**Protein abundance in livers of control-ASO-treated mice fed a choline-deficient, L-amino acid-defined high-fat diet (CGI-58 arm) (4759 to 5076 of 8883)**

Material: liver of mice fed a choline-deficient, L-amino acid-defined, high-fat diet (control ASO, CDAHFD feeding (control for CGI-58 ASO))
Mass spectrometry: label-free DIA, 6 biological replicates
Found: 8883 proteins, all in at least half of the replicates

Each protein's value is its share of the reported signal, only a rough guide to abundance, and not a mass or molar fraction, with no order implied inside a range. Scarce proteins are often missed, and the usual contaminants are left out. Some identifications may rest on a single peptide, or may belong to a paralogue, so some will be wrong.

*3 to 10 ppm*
Agpat5
Akap9
Akt1
Ankrd28
Ap4m1
Ap4s1
Ap5b1
Apaf1
Apba3
Aph1a
Apoc3
Arhgef18
Arid1a
Armc6
Armh3
Asah2
Atad2b
Atf1/Creb1
Atg9a
Atp2c1
Atp6v0a2
Atrx
B3galt6
Bag4
Bcat2
Bcl10
Bcr
Becn1
Bicd2
Bloc1s1
Bloc1s2
Braf
Brix1
Bsdc1
Bst1
Caap1
Cadm3
Calcoco1
Cbfb
Cc2d1b
Ccdc167
Ccdc50
Ccnk
Cd151
Cdc23
Cebpa
Cep43
Ces1b
Cggbp1
Chlsn
Clcn7
Clec2d
Cmc4
Cnot6l
COA4
Col3a1
Commd6
Cox11
Cpne2
Crbn
Ctdp1
Ctu2
Cux1
Cwc22
Cwc27
Cyp2b10
Cyp2c69
Cyria
D3Ertd751e
Dctn5
Ddx56
Ddx59
Dhx38
Dhx8
Dlgap4
Dmac2l
Dnajc15
Dock4
Dock8
Dpp8
Dut
Dxo
Edem1
Eed
Eef1akmt4-Ece2/Eef1akmt4
Eln
Eml1
Entpd8
Epn2
Etv6
Exosc5
Extl2
F7
Fas
Fbxl8
Fchsd2
Fkbp10
Fmod
Focad
Fryl
Ftsj3
Fuca1
Gabarapl2
Gca
Gdpgp1
Gga2
Gigyf1
Git1
Gmeb2
Gnb4
Gpm6a
Gpr107
Gtf3c2
Gtf3c3
Hikeshi
Hsdl1
Hspa2
Ighv7-1
Igkv6-15
Ikbke
Il1r1
Il1rn
Inpp4a
Inpp5a
Inpp5d
IntS13
Irf2bp2
Irf9
Itga2b
Jagn1
Jchain
Kank3
Kcmf1
Kct2
Kdelr1
Kdm1a
Kif2a
Klhdc4
Kpna2
Leo1
Lrrc8a
Ltbp4
Magi3
Map3k5/Map3k15
Marchf6
Mcc
Mdp1
Mettl16
Mfap1b/Mfap1a
Mfsd8
Mgmt
Mical1
Micu1
Mindy3
Mink1/Map4k4/Tnik
Mios
Mlf2
Morf4l1
Mrpl51
Msh6
Mst1
Mta3
Mtatp6
Mtfp1
Mtg1
Mthfd1l
Mthfsd
Mtmr12
Mvd
Myd88
Myo7a
Nbr1
Ncf2
Nck2
Nectin3
Nelfa
Nfkbia
Nfxl1
Nhp2
Nhsl3
Nob1
Notch2
Nt5dc2
Nt5dc3
Nucks1
Nup43
Oit3
Osbpl10
P18528 (Ig heavy chain V region 6.96)
Pcid2
Pcmtd2
Pde2a
Pde6d
Pdpk1
Pdzd8
Pglyrp1
Pgm5
Phaf1
Phka1
Pid1
Pik3ca
Pip4k2b
Pkp4
Podxl
Poglut2
Polb
Pold2
Polg
Pomt1
Ppan
Ppfia1
Ppl
Ppp1r10
Prkca
Prkd2/Prkd3
Prkd3
Psd3
Ptdss1
Ptk2b
Ptpn2
Ptpn3
Pum2
Pus7l
Pycr2/Pycr1
Pyurf
Q9CYI0 (Protein Njmu-R1)
Rabl6
Rad50
Ralbp1
Ranbp9
Rap2b
Rbfox2
Rbm27
Rhag
Rhob
Rictor
Rlig1
Rnf2
Rpap3
Rps19bp1
Rtp4
S100g
Sap18
Scaf11
Sdf2
Sdr42e1
Sh2b1
Sh3bp2
Sirpa
Slc15a4
Slc25a46
Slc30a6
Slc35b3
Slc44a1
Slc49a4
Slc7a6os
Slc9a8
Slfn5
Smim12
Smndc1
Snx24
Sp3
St3gal3
Steep1
Stk3
Stx17
Swi5
Tacc1
Tarbp2
Tbc1d2b
Tbck
Tbl1xr1/Tbl1x
Tdrd3
Tefm
Tgoln1/Tgoln2
Thnsl1
Tk2
Tmcc1
Tmem129
Tmem192
Tmem238
Tmem30b
Tmem62
Tmem82
Tmem9
Tnfaip8l1
Tpst1
Trex1
Trim34a/Trim34b
Trim47
Trmt1
Trmt6
Txndc17
Tyk2
Uba52
Ubl5
Ubl7
Ubr1
Ubr3
Upf3b
Usp25
Utp6
Uvrag
Vps13a
Vps33b
Vps41
Vps52
Was
Wdr70
Wdr73
Wdr74
Wipf3
Xpc
Ypel5
Zbtb7a
Zmat2
Znf593
Zswim8